Title: Clostridioides difficile Cytidylate kinase (cmk) [Q187C4]

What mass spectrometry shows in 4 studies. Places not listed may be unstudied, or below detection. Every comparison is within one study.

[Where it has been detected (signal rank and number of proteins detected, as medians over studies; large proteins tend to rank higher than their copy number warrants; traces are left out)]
cultured cells	#510 of 1600 (3 studies, 330 to 600)
cultured cells (Clostridioides difficile with Agathobacter rectalis)	#560 of 1700 (1 study)

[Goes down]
co-culture with Bifidobacterium longum (separated by transwell membrane, 10 h) vs monoculture, in Clostridioides difficile ATCC 9689 cells grown in RCM medium in a transwell bottom chamber: 2.1× (n=4)